TG 10:0_18:2_18:3

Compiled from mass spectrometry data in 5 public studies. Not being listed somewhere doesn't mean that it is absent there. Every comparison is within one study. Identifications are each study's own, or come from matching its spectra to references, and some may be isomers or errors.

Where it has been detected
  adrenal gland (Mus musculus) | 1 study
  brown adipose tissue (Mus musculus) | 1 study
  testis (Mus musculus) | 1 study
  white adipose tissue (Mus musculus) | 1 study
  adipose tissue (Mus musculus) | 1 study
  inguinal adipose tissue (Mus musculus) | 1 study
  perigonadal adipose tissue (Mus musculus) | 1 study
  lung (Mus musculus) | 1 study
  perigonadal white adipose tissue (Mus musculus) | 1 study